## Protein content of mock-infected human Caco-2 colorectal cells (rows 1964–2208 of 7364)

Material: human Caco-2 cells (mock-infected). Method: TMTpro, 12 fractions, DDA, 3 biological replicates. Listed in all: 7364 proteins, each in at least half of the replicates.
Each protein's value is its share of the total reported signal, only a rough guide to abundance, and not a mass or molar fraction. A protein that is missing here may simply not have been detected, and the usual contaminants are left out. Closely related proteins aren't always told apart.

1964. Growth hormone-inducible transmembrane protein (GHITM) — 88 ppm
1965. Methylmalonyl-CoA mutase, mitochondrial (MMUT) — 88 ppm
1966. Prostasin (PRSS8) — 88 ppm
1967. Exosome complex component RRP42 (EXOSC7) — 88 ppm
1968. Translocation protein SEC62 (SEC62) — 87 ppm
1969. U2 small nuclear ribonucleoprotein B'' (SNRPB2) — 87 ppm
1970. Protein canopy homolog 2 (CNPY2) — 87 ppm
1971. RNA-binding protein 27 (RBM27) — 87 ppm
1972. Palmitoyl-protein thioesterase ABHD10, mitochondrial (ABHD10) — 87 ppm
1973. Mevalonate kinase (MVK) — 87 ppm
1974. V-type proton ATPase subunit S1 (ATP6AP1) — 87 ppm
1975. Arf-GAP with SH3 domain, ANK repeat and PH domain-containing protein 2 (ASAP2) — 87 ppm
1976. Jupiter microtubule associated homolog 1 (JPT1) — 87 ppm
1977. Arf-GAP domain and FG repeat-containing protein 1 (AGFG1) — 87 ppm
1978. WD repeat-containing protein 3 (WDR3) — 87 ppm
1979. DBIRD complex subunit ZNF326 (ZNF326) — 87 ppm
1980. G-patch domain and KOW motifs-containing protein (GPKOW) — 87 ppm
1981. RING finger protein 214 (RNF214) — 87 ppm
1982. Nuclear pore glycoprotein p62 (NUP62) — 86 ppm
1983. Anaphase-promoting complex subunit 7 (ANAPC7) — 86 ppm
1984. Guanine nucleotide-binding protein G(I)/G(S)/G(T) subunit beta-1 (GNB1) — 86 ppm
1985. Cleavage and polyadenylation specificity factor subunit 2 (CPSF2) — 86 ppm
1986. Heat shock 70 kDa protein 4L (HSPA4L) — 86 ppm
1987. Pyridoxal kinase (PDXK) — 86 ppm
1988. NADH dehydrogenase [ubiquinone] 1 alpha subcomplex subunit 7 (NDUFA7) — 86 ppm
1989. Serine/threonine-protein kinase PRP4 homolog (PRP4K) — 86 ppm
1990. Spliceosome-associated protein CWC15 homolog (CWC15) — 86 ppm
1991. Myosin phosphatase Rho-interacting protein (MPRIP) — 85 ppm
1992. Phosphatidylinositol transfer protein alpha isoform (PITPNA) — 85 ppm
1993. Ribosome biogenesis protein NSA2 homolog (NSA2) — 85 ppm
1994. Protein OS-9 (OS9) — 85 ppm
1995. Carbonic anhydrase 2 (CA2) — 85 ppm
1996. Protein sel-1 homolog 1 (SEL1L) — 85 ppm
1997. General transcription factor 3C polypeptide 3 (GTF3C3) — 85 ppm
1998. Methylosome subunit pICln (CLNS1A) — 85 ppm
1999. ADP-ribosylation factor-like protein 3 (ARL3) — 85 ppm
2000. V-type proton ATPase 116 kDa subunit a 1 (ATP6V0A1) — 85 ppm
2001. Protein NDRG3 (NDRG3) — 85 ppm
2002. Replication factor C subunit 5 (RFC5) — 85 ppm
2003. Kinesin light chain 1 (KLC1) — 84 ppm
2004. Ras-related protein Rab-35 (RAB35) — 84 ppm
2005. Serine--tRNA ligase, mitochondrial (SARS2) — 84 ppm
2006. Fatty acid-binding protein 5 (FABP5) — 84 ppm
2007. Peptidyl-prolyl cis-trans isomerase FKBP9 (FKBP9) — 84 ppm
2008. Large ribosomal subunit protein uL30m (MRPL30) — 84 ppm
2009. Rac GTPase-activating protein 1 (RACGAP1) — 84 ppm
2010. Gem-associated protein 4 (GEMIN4) — 84 ppm
2011. RNA-binding protein NOB1 (NOB1) — 84 ppm
2012. Serine/threonine-protein kinase mTOR (MTOR) — 84 ppm
2013. Glutamate--cysteine ligase catalytic subunit (GCLC) — 83 ppm
2014. 60S ribosome subunit biogenesis protein NIP7 homolog (NIP7) — 83 ppm
2015. Pre-mRNA-splicing factor ATP-dependent RNA helicase PRP16 (DHX38) — 83 ppm
2016. SWI/SNF-related matrix-associated actin-dependent regulator of chromatin subfamily A member 1 (SMARCA1) — 83 ppm
2017. Endophilin-B2 (SH3GLB2) — 83 ppm
2018. WD repeat-containing protein 82 (WDR82) — 83 ppm
2019. Thiosulfate sulfurtransferase (TST) — 83 ppm
2020. YTH domain-containing family protein 1 (YTHDF1) — 83 ppm
2021. Ethanolamine-phosphate cytidylyltransferase (PCYT2) — 83 ppm
2022. Acetyl-coenzyme A synthetase, cytoplasmic (ACSS2) — 83 ppm
2023. Protein phosphatase 3 catalytic subunit alpha (PPP3CA) — 83 ppm
2024. CDK5 regulatory subunit-associated protein 3 (CDK5RAP3) — 83 ppm
2025. Lysosome-associated membrane glycoprotein 2 (LAMP2) — 83 ppm
2026. Cytoplasmic dynein 1 intermediate chain 2 (DYNC1I2) — 83 ppm
2027. Integrin alpha-3 (ITGA3) — 83 ppm
2028. COMM domain-containing protein 1 (COMMD1) — 83 ppm
2029. SAP30-binding protein (SAP30BP) — 83 ppm
2030. Lysophospholipid acyltransferase 5 (LPCAT3) — 82 ppm
2031. Peptidyl-prolyl cis-trans isomerase FKBP8 (FKBP8) — 82 ppm
2032. Ribosome biogenesis protein NOP53 (NOP53) — 82 ppm
2033. Myotrophin (MTPN) — 82 ppm
2034. Isocitrate dehydrogenase [NAD] subunit gamma, mitochondrial (IDH3G) — 82 ppm
2035. MICOS complex subunit MIC13 (MICOS13) — 82 ppm
2036. Ubiquitin carboxyl-terminal hydrolase isozyme L5 (UCHL5) — 82 ppm
2037. 15-hydroxyprostaglandin dehydrogenase [NAD(+)] (HPGD) — 82 ppm
2038. Acyl-CoA-binding domain-containing protein 5 (ACBD5) — 82 ppm
2039. Transmembrane emp24 domain-containing protein 5 (TMED5) — 82 ppm
2040. Cell division cycle protein 27 homolog (CDC27) — 82 ppm
2041. SH3 domain-containing kinase-binding protein 1 (SH3KBP1) — 82 ppm
2042. Methylenetetrahydrofolate reductase (NADPH) (MTHFR) — 82 ppm
2043. Poly(A)-specific ribonuclease PARN (PARN) — 82 ppm
2044. Calcium uptake protein 1, mitochondrial (MICU1) — 82 ppm
2045. Sorcin (SRI) — 81 ppm
2046. Thioredoxin-related transmembrane protein 2 (TMX2) — 81 ppm
2047. DNA primase small subunit (PRIM1) — 81 ppm
2048. Ankycorbin (RAI14) — 81 ppm
2049. Large ribosomal subunit protein mL46 (MRPL46) — 81 ppm
2050. Alanine--tRNA ligase, mitochondrial (AARS2) — 81 ppm
2051. Cold-inducible RNA-binding protein (CIRBP) — 81 ppm
2052. N-alpha-acetyltransferase 50 (NAA50) — 81 ppm
2053. Ubiquitin carboxyl-terminal hydrolase 39 (USP39) — 81 ppm
2054. Cyclin-G-associated kinase (GAK) — 81 ppm
2055. Fructose-bisphosphate aldolase C (ALDOC) — 81 ppm
2056. Centrin-2 (CETN2) — 81 ppm
2057. Large ribosomal subunit protein uL13m (MRPL13) — 81 ppm
2058. Cytochrome c oxidase subunit 7A2-like, mitochondrial (COX7A2L) — 81 ppm
2059. Iron-sulfur cluster assembly enzyme ISCU (ISCU) — 80 ppm
2060. E3 ubiquitin-protein ligase UBR5 (UBR5) — 80 ppm
2061. Dynein light chain roadblock-type 1 (DYNLRB1) — 80 ppm
2062. DnaJ homolog subfamily B member 6 (DNAJB6) — 80 ppm
2063. Polycomb protein EED (EED) — 80 ppm
2064. Large ribosomal subunit protein bL9m (MRPL9) — 80 ppm
2065. Septin-11 (SEPTIN11) — 80 ppm
2066. Phosphatidylinositol 4-phosphate 3-kinase C2 domain-containing subunit alpha (PIK3C2A) — 80 ppm
2067. Leucine--tRNA ligase, mitochondrial (LARS2) — 80 ppm
2068. E3 ubiquitin-protein ligase BRE1B (RNF40) — 80 ppm
2069. Histidine--tRNA ligase, mitochondrial (HARS2) — 80 ppm
2070. Small EDRK-rich factor 2 (SERF2) — 80 ppm
2071. Beta/gamma crystallin domain-containing protein 2 (CRYBG2) — 80 ppm
2072. MYND-type zinc finger-containing chromatin reader ZMYND8 (ZMYND8) — 79 ppm
2073. Sorting nexin-1 (SNX1) — 79 ppm
2074. Mediator of RNA polymerase II transcription subunit 1 (MED1) — 79 ppm
2075. Peptidyl-prolyl cis-trans isomerase FKBP11 (FKBP11) — 79 ppm
2076. Integrin beta-5 (ITGB5) — 79 ppm
2077. MARCKS-related protein (MARCKSL1) — 79 ppm
2078. [F-actin]-monooxygenase MICAL2 (MICAL2) — 79 ppm
2079. Activating signal cointegrator 1 complex subunit 3 (ASCC3) — 79 ppm
2080. Pachytene checkpoint protein 2 homolog (TRIP13) — 79 ppm
2081. Neutral amino acid transporter B(0) (SLC1A5) — 79 ppm
2082. Serine/arginine-rich splicing factor 10 (SRSF10) — 79 ppm
2083. Probable ATP-dependent RNA helicase DDX20 (DDX20) — 79 ppm
2084. Interleukin-6 receptor subunit beta (IL6ST) — 79 ppm
2085. Importin subunit alpha-5 (KPNA1) — 79 ppm
2086. Tubulin alpha-1A chain (TUBA1A) — 79 ppm
2087. Unconventional myosin-Vb (MYO5B) — 79 ppm
2088. Ankyrin repeat and LEM domain-containing protein 2 (ANKLE2) — 79 ppm
2089. AP-3 complex subunit sigma-1 (AP3S1) — 78 ppm
2090. Cullin-4A (CUL4A) — 78 ppm
2091. FAST kinase domain-containing protein 2, mitochondrial (FASTKD2) — 78 ppm
2092. COP9 signalosome complex subunit 3 (COPS3) — 78 ppm
2093. Procollagen-lysine,2-oxoglutarate 5-dioxygenase 1 (PLOD1) — 78 ppm
2094. Leucine-rich repeat flightless-interacting protein 1 (LRRFIP1) — 78 ppm
2095. DnaJ homolog subfamily C member 1 (DNAJC1) — 78 ppm
2096. Dimethyladenosine transferase (DIMT1) — 78 ppm
2097. ESF1 homolog (ESF1) — 78 ppm
2098. Ras suppressor protein 1 (RSU1) — 78 ppm
2099. A-kinase anchor protein 8 (AKAP8) — 78 ppm
2100. Deoxycytidine kinase (DCK) — 78 ppm
2101. Spectrin beta chain, non-erythrocytic 2 (SPTBN2) — 78 ppm
2102. Large ribosomal subunit protein eL42 (RPL36A) — 78 ppm
2103. Endoplasmic reticulum-Golgi intermediate compartment protein 2 (ERGIC2) — 78 ppm
2104. Dehydrogenase/reductase SDR family member 7 (DHRS7) — 78 ppm
2105. Pyridoxal phosphate homeostasis protein (PLPBP) — 78 ppm
2106. Phytanoyl-CoA dioxygenase, peroxisomal (PHYH) — 78 ppm
2107. RNA-binding protein 15 (RBM15) — 77 ppm
2108. Nucleolar complex protein 4 homolog (NOC4L) — 77 ppm
2109. Cytochrome c oxidase assembly factor 3 homolog, mitochondrial (COA3) — 77 ppm
2110. U3 small nucleolar RNA-associated protein 15 homolog (UTP15) — 77 ppm
2111. CD151 antigen (CD151) — 77 ppm
2112. 28S rRNA (uridine-N(3))-methyltransferase (SPOUT1) — 77 ppm
2113. PRKC apoptosis WT1 regulator protein (PAWR) — 77 ppm
2114. BolA-like protein 2 (BOLA2) — 77 ppm
2115. Anion exchange protein 2 (SLC4A2) — 77 ppm
2116. Syntaxin-7 (STX7) — 77 ppm
2117. Cytochrome b5 (CYB5A) — 77 ppm
2118. Fatty acid-binding protein, liver (FABP1) — 77 ppm
2119. Importin-11 (IPO11) — 77 ppm
2120. Protein LSM14 homolog B (LSM14B) — 77 ppm
2121. Vacuolar protein sorting-associated protein 18 homolog (VPS18) — 77 ppm
2122. Emerin (EMD) — 77 ppm
2123. Methylsterol monooxygenase 1 (MSMO1) — 77 ppm
2124. Putative histone H2B type 2-C (H2BC20P) — 76 ppm
2125. Sterol O-acyltransferase 1 (SOAT1) — 76 ppm
2126. Partitioning defective 3 homolog (PARD3) — 76 ppm
2127. Translation initiation factor eIF2B subunit delta (EIF2B4) — 76 ppm
2128. Kinetochore protein NDC80 homolog (NDC80) — 76 ppm
2129. Transmembrane protein 126A (TMEM126A) — 76 ppm
2130. WD repeat-containing protein 11 (WDR11) — 76 ppm
2131. Kinetochore-associated protein 1 (KNTC1) — 76 ppm
2132. Membrane-associated progesterone receptor component 2 (PGRMC2) — 76 ppm
2133. NADH dehydrogenase [ubiquinone] 1 alpha subcomplex subunit 12 (NDUFA12) — 76 ppm
2134. Glycine cleavage system H protein, mitochondrial (GCSH) — 76 ppm
2135. Leucine-rich repeat-containing protein 1 (LRRC1) — 76 ppm
2136. Adapter SH3BGRL (SH3BGRL) — 76 ppm
2137. Cytosolic purine 5'-nucleotidase (NT5C2) — 76 ppm
2138. Fibronectin type III domain-containing protein 3B (FNDC3B) — 76 ppm
2139. UBX domain-containing protein 1 (UBXN1) — 75 ppm
2140. Tetraspanin-6 (TSPAN6) — 75 ppm
2141. DNA-directed RNA polymerases I, II, and III subunit RPABC3 (POLR2H) — 75 ppm
2142. Lipoamide acyltransferase component of branched-chain alpha-keto acid dehydrogenase complex, mitochondrial (DBT) — 75 ppm
2143. Charged multivesicular body protein 3 (CHMP3) — 75 ppm
2144. Transcriptional repressor p66-beta (GATAD2B) — 75 ppm
2145. Protein SDA1 homolog (SDAD1) — 75 ppm
2146. Pleckstrin homology domain-containing family A member 5 (PLEKHA5) — 75 ppm
2147. 3-hydroxyisobutyrate dehydrogenase, mitochondrial (HIBADH) — 75 ppm
2148. Envoplakin (EVPL) — 75 ppm
2149. Cyclin-dependent kinase 7 (CDK7) — 75 ppm
2150. Beta/gamma crystallin domain-containing protein 1 (CRYBG1) — 75 ppm
2151. Sodium-coupled neutral amino acid symporter 1 (SLC38A1) — 75 ppm
2152. SCY1-like protein 2 (SCYL2) — 75 ppm
2153. PCI domain-containing protein 2 (PCID2) — 75 ppm
2154. Macrophage migration inhibitory factor (MIF) — 75 ppm
2155. Membrane cofactor protein (CD46) — 75 ppm
2156. Copper transport protein ATOX1 (ATOX1) — 75 ppm
2157. Mitogen-activated protein kinase 14 (MAPK14) — 75 ppm
2158. Ras-related protein Rab-5A (RAB5A) — 74 ppm
2159. Protein AAR2 homolog (AAR2) — 74 ppm
2160. Porphobilinogen deaminase (HMBS) — 74 ppm
2161. SWI/SNF-related matrix-associated actin-dependent regulator of chromatin subfamily D member 2 (SMARCD2) — 74 ppm
2162. WD repeat-containing protein 46 (WDR46) — 74 ppm
2163. ATP-binding cassette sub-family F member 3 (ABCF3) — 74 ppm
2164. GRIP and coiled-coil domain-containing protein 2 (GCC2) — 74 ppm
2165. Bromodomain-containing protein 4 (BRD4) — 74 ppm
2166. Retinoblastoma-associated protein (RB1) — 74 ppm
2167. Protein HEXIM1 (HEXIM1) — 74 ppm
2168. Abl interactor 1 (ABI1) — 74 ppm
2169. Eukaryotic translation initiation factor 4 gamma 3 (EIF4G3) — 74 ppm
2170. Membrane-bound acylglycerophosphatidylinositol O-acyltransferase MBOAT7 (MBOAT7) — 74 ppm
2171. Short/branched chain specific acyl-CoA dehydrogenase, mitochondrial (ACADSB) — 74 ppm
2172. Ribosome-recycling factor, mitochondrial (MRRF) — 74 ppm
2173. ADP-sugar pyrophosphatase (NUDT5) — 74 ppm
2174. Alpha-ketoglutarate dehydrogenase component 4 (KGD4) — 74 ppm
2175. Thioredoxin reductase 1, cytoplasmic (TXNRD1) — 74 ppm
2176. DNA-directed RNA polymerase I subunit RPA2 (POLR1B) — 74 ppm
2177. Ubiquitin recognition factor in ER-associated degradation protein 1 (UFD1) — 74 ppm
2178. Small ribosomal subunit protein eS27 (RPS27) — 74 ppm
2179. Phosphopantothenate--cysteine ligase (PPCS) — 74 ppm
2180. Peroxisomal biogenesis factor 3 (PEX3) — 74 ppm
2181. SUN domain-containing protein 1 (SUN1) — 74 ppm
2182. Adenosine 5'-monophosphoramidase HINT2 (HINT2) — 74 ppm
2183. Steryl-sulfatase (STS) — 74 ppm
2184. Acid ceramidase (ASAH1) — 73 ppm
2185. Vesicle-associated membrane protein 3 (VAMP3) — 73 ppm
2186. WD repeat and FYVE domain-containing protein 1 (WDFY1) — 73 ppm
2187. Lipoma-preferred partner (LPP) — 73 ppm
2188. GDP-mannose 4,6 dehydratase (GMDS) — 73 ppm
2189. Wolframin (WFS1) — 73 ppm
2190. Small ribosomal subunit protein bS1m (MRPS28) — 73 ppm
2191. Coiled-coil and C2 domain-containing protein 1A (CC2D1A) — 73 ppm
2192. Ceramide transfer protein (CERT1) — 73 ppm
2193. Guanine nucleotide-binding protein G(i) subunit alpha-3 (GNAI3) — 73 ppm
2194. Replication termination factor 2 (RTF2) — 73 ppm
2195. Lactadherin (MFGE8) — 73 ppm
2196. Na(+)/H(+) exchange regulatory cofactor NHE-RF3 (PDZK1) — 73 ppm
2197. Nucleolar protein 10 (NOL10) — 73 ppm
2198. Metaxin-1 (MTX1) — 73 ppm
2199. General transcription factor IIE subunit 1 (GTF2E1) — 73 ppm
2200. Polypeptide N-acetylgalactosaminyltransferase 1 (GALNT1) — 73 ppm
2201. CLIP-associating protein 1 (CLASP1) — 72 ppm
2202. Glia maturation factor beta (GMFB) — 72 ppm
2203. Protein Shroom3 (SHROOM3) — 72 ppm
2204. Rab11 family-interacting protein 1 (RAB11FIP1) — 72 ppm
2205. sn-1-specific diacylglycerol lipase ABHD11 (ABHD11) — 72 ppm
2206. Nibrin (NBN) — 72 ppm
2207. CWF19-like protein 1 (CWF19L1) — 72 ppm
2208. PHD finger protein 6 (PHF6) — 72 ppm